pr, 6-pyruvoyl tetrahydrobiopterin synthase, Drosophila melanogaster [P48611]

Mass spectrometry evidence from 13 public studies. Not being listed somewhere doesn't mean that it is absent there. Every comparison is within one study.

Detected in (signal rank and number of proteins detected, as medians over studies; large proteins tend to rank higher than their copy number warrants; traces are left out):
  head | #570 of 4600 (4 studies, 450 to 1400)
  whole body | #1700 of 4900 (2 studies, 1200 to 2300)
  male accessory gland | #1100 of 1600 (1 study)
  midgut | #1500 of 2400 (1 study)
  preblastoderm embryo extract | #1500 of 2500 (1 study)
  prepupa | #2600 of 6900 (1 study)
  S2R+ cells | #2100 of 4200 (1 study)
  testis | #2500 of 5700 (1 study)

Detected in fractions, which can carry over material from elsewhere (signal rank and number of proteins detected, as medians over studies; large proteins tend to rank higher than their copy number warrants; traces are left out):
  L2-4 cells, final pellet | #300 of 3300 (1 study)
  L2-4 cells, chromatin | #930 of 3400 (1 study)
  L2-4 cells, cytoplasm | #990 of 3300 (1 study)

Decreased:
  fat body of third instar Drosophila melanogaster larvae; POLγ exonuclease-deficient mtDNA mutator vs tamas wild-type control: 1.9x (n=4)
  whole third instar Drosophila melanogaster larvae; POLγ exonuclease-deficient mtDNA mutator vs tamas wild-type control: 1.7x (n=4)